Title: ZNF770 Zinc finger protein 770 in Homo sapiens

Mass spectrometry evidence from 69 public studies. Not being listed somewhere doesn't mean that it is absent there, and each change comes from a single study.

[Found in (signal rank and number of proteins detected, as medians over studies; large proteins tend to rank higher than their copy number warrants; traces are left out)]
- NCI-H929 cells: rank 3000 of 8500 (1 study)
- D283 Med cells: rank 3300 of 9600 (1 study)
- RC-K8 cells: rank 3300 of 7800 (1 study)
- OCI-Ly1 cells: rank 3600 of 7900 (1 study)
- lymphoma cell lines: rank 3900 of 9100 (1 study)
- JJN-3 cells: rank 3900 of 8400 (1 study)
- KCNR cells: rank 4000 of 8700 (1 study)
- iPSC-derived cardiomyocytes: rank 4500 of 11000 (1 study)
- induced pluripotent stem cells: rank 3700 of 7300 (7 studies, 3100 to 4700)
- PEO1 cells: rank 3500 of 6300 (1 study)
- OV231 cells: rank 3900 of 7200 (1 study)
- cancer cell lines: rank 4000 of 7300 (1 study)
- OVCAR-3 cells: rank 4000 of 7300 (1 study)
- MAST109 cells: rank 4400 of 8700 (1 study)
- stem cell-derived cerebral organoids: rank 3700 of 5600 (1 study)
- embryonic stem cells: rank 4800 of 8300 (2 studies, 3400 to 6300)
- A549 cells: rank 4200 of 6200 (1 study)
- Flp-In T-REx 293 cells: rank 4900 of 8300 (1 study)
- hESC-derived organoids: rank 4600 of 7200 (1 study)
- embryoid bodies: rank 4700 of 7200 (1 study)
- HepG2 cells: rank 4700 of 7200 (1 study)
- Merkel cell carcinoma xenograft tumor (Homo sapiens with Mus musculus): rank 5900 of 11000 (1 study)
- SNU-C5 cells: rank 5100 of 8000 (1 study)
- LNCaP cells: rank 5400 of 8800 (1 study)
- LS180 cells: rank 6000 of 11000 (1 study)
- SH-SY5Y cells: rank 5400 of 8700 (1 study)
- HEK293 cells: rank 5400 of 8200 (3 studies, 5200 to 5900)
- SNU-C5 cells (Homo sapiens with Escherichia coli): rank 5700 of 9100 (1 study)
- NALM-6 cells: rank 5400 of 8100 (1 study)
- HaCaT cells: rank 5500 of 8400 (1 study)
- K562 cells: rank 5300 of 7700 (2 studies, 4900 to 5700)
- SEM cells: rank 5500 of 8100 (1 study)
- foreskin fibroblasts: rank 5800 of 8800 (1 study)
- Mast97 cells: rank 5800 of 8700 (1 study)
- SK-MEL-28 cells: rank 6800 of 11000 (1 study)
- prostate cancer cells: rank 6500 of 9600 (1 study)
- HCT116 cells: rank 7200 of 11000 (1 study)

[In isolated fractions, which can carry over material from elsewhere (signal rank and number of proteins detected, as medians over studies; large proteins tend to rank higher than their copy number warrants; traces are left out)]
- HEK293T cells, microsomes: rank 1500 of 5600 (1 study)

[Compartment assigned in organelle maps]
- nucleus: NCI-H1975 cells, NCI-H2009 cells, NCI-H727 cells, HEK293 cells, iNeurons
- high-density nucleosol, including ribosome: HCC827 cells, MCF7 cells, NCI-H322 cells, U251 cells

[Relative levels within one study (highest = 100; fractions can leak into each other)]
- CAL-51 cells 100, SUM149PT cells 94, BT-20 cells 66, T47D cells 65, down to HCC1419 cells 37
- HCC2157 cells 100, HCC1599 cells 92, MDA-MB-453 cells 71, SUM185PE cells 65, down to BT-549 cells 44
- fractions of HEK293T cells: microsomes 100, SEC61b-positive ER membrane vesicles 21, whole 17

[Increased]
- 5 µM FRB44 vs untreated — patient-derived GNS166 glioma stem cells cultured as adherent neural stem cell cultures — 2.7× (n=4)
- chronic heat stress 39 °C for 1 day vs 37 °C, wild type — human HEK293T cells — 2× (n=3)
- chronic heat stress 39 °C for 1 day vs 37 °C, Hsp90α knockout — human HEK293T cells — 1.9× (n=3)
- chronic heat stress 39 °C for 4 days vs 37 °C, Hsp90α knockout — human HEK293T cells — 2.5× (n=3)
- narciclasine (24 h) vs DMSO — human HMC3 microglial cells — 1.7× (n=3)
- iPSC 201B7 vs parental dermal fibroblasts — human induced pluripotent stem cells 201B7 vs human dermal fibroblasts HDF1388 in culture — quantified only in iPSC (n=3)
- passage 0 vs day 17 of differentiation — human induced pluripotent stem cells differentiated into keratinocytes in culture — 1.9× (n=5)
- large cell neuroendocrine carcinoma vs adenocarcinoma — early-stage non-small cell lung cancer tumours — 1.4× (n=10)

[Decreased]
- cortical organoids (IDMA medium) vs undifferentiated iPSCs — 10-week cortical organoids differentiated from human induced pluripotent stem cells vs human induced pluripotent stem cells (UCLiOO017-A-1 line) — quantified only in iPSC (n=3)
- embryoid bodies vs iPSCs — embryoid bodies differentiated from human hi12 iPSCs vs human hi12 induced pluripotent stem cells — 1.5× (n=3)
- polychromatophilic stage vs late basophilic stage — FACS-sorted erythroid cells from in vitro differentiation of human CD34+ hematopoietic stem and progenitor cells — 2× (n=4)
- Sendai virus (6 h) vs uninfected — human fibroblast cells — 2× (n=2)
- Sendai virus (8 h) vs uninfected — human fibroblast cells — 1.6× (n=2)
- auxin-induced UPF1 depletion (24 h) vs DMSO — human HCT116 cells with auxin-inducible degron-tagged UPF1 — 1.9× (n=4)
- hypoxia (1% O2, 1 week) vs normoxia (21% O2) — human HEK293 wild-type cells — 1.6× (n=3)
- replicative senescent vs proliferative cells — human IMR90 lung fibroblasts — 1.5× (n=4)
- induced hepatocytes vs iPSCs, both control — induced hepatocytes differentiated from human iPSCs in culture vs human induced pluripotent stem cells — quantified only in iPSC control (n=5)
- day 2 vs day 0 of neuronal differentiation — H9 human embryonic stem cells differentiating into induced neurons by NGN2 induction — 1.5× (n=2)
- day 4 vs day 0 of neuronal differentiation — H9 human embryonic stem cells differentiating into induced neurons by NGN2 induction — 1.3× (n=2)
- day 6 vs day 0 of neuronal differentiation — H9 human embryonic stem cells differentiating into induced neurons by NGN2 induction — 1.3× (n=2)
- day 8 vs day 0 of neuronal differentiation — H9 human embryonic stem cells differentiating into induced neurons by NGN2 induction — 1.7× (n=2); this study has 2 more such comparisons
- day 17 of differentiation vs day 0 — human induced pluripotent stem cells differentiated into keratinocytes in culture — 3.7× (n=5)
- day 28 of neuronal differentiation vs undifferentiated iPSCs — human KOLF2.1J iPSCs differentiated into neurons in culture — 2× (n=5)
- day 21 of differentiation vs day 0 iPSCs — human Ff-I01 iPSCs differentiated into hepatocyte-like cells in 2D culture — 1.7× (n=3)
- CDS2 knockout vs control sgRNA — human K562 leukemia cells — 1.6× (n=4)
- compound T (48 h) vs DMSO — human LNCaP cells — 3.4× (n=3)
- compound T (48 h) vs DMSO — human NCI-H660 cells — 2× (n=3)
- PRLX-93936 (500 nM, 6 h) vs DMSO — human PANC-1 pancreatic cancer cells — 2.1× (n=2)
- RMC-7977 (168 h) vs DMSO — human PANC-1 pancreatic cancer cells — 1.6× (n=3)
- 500 nM brequinar (24 h) vs DMSO — human PaTu-8902 pancreatic cancer cells — 1.3× (n=3)
- 5 uM brequinar (24 h) vs DMSO — human PaTu-8902 pancreatic cancer cells — 1.7× (n=3)
- 5 uM brequinar (7 days) vs DMSO — human PaTu-8902 pancreatic cancer cells — 1.5× (n=3)
- differentiation for 10 days vs undifferentiated, wild type — human SH-SY5Y neuroblastoma cells — quantified only in WT undifferentiated (n=3)
- acidic pH 6.4 vs pH 7.4, both in hypoxia — human SW1222 colorectal cancer cells — 2.5× (n=3)
- temozolomide for 3 days vs untreated — human U251 glioblastoma cells under continuous temozolomide treatment — 1.9× (n=5)
- temozolomide for 6 days vs untreated — human U251 glioblastoma cells under continuous temozolomide treatment — 2.6× (n=5)
- 1 nM R1881 for 28 h vs DMSO — human VCaP prostate cancer cells after 2 days in hormone-deprived medium — 3× (n=3)
- 100 mM ethanol for 48 h vs untreated — human VL-17A cells (HepG2 derivative overexpressing alcohol dehydrogenase and CYP2E1) — 1.5× (n=5)

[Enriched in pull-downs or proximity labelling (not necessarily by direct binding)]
- guanidine-extracted ECM-enriched fraction vs tissue lysis buffer soluble fraction — engineered vascular tissues (fibrin-based 3D hydrogels) from primary human aortic smooth muscle cells, deglycosylated — quantified only in GuHCl ECM (n=7)
- BirA*-METTL16 (N-terminal) pull-down vs NLS-BirA* — streptavidin BioID pull-downs from human HEK293 T-REx Flp-In cells — 2.3× (n=3)
- CEP70 CC1-2 fragment pull-down vs RAF1 control pull-down — anti-FLAG pull-downs from human HEK293T cells transfected with N-terminal Strep-Flag-tagged constructs — quantified only in CEP70 CC1-2 (n=6)
- His6-Max pull-down vs His6-GFP control pull-down — His6-tagged bait pull-downs on m-IMAC columns from human MCF-7 cell lysate — 4.1× (n=3, technical repeats)

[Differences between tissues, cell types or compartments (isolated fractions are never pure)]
- nucleus vs cytosol, resting cells — Homo sapiens CD4+ T cells — 4.4× higher (n=3)
- microsomes vs cell lysate — human HEK293T cells expressing cleavable epitope-tagged SEC61b — 5.5× higher (n=3)
- HT-29 cells vs iPSCs — Homo sapiens — 1.7× lower (n=3)
- HUVECs vs iPSCs — Homo sapiens — quantified only in iPSC (n=3)
- nucleus vs cytosol — human neural stem cells — 1.9× higher (n=4)
- RKO cells vs iPSCs — Homo sapiens — 4.4× lower (n=3)

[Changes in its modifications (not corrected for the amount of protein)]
- S636 phosphorylation (Q6IQ21): LB-100 (4 µM, 12 h) vs untreated — human SW-480 colorectal adenocarcinoma cells — 2.3× lower (n=4)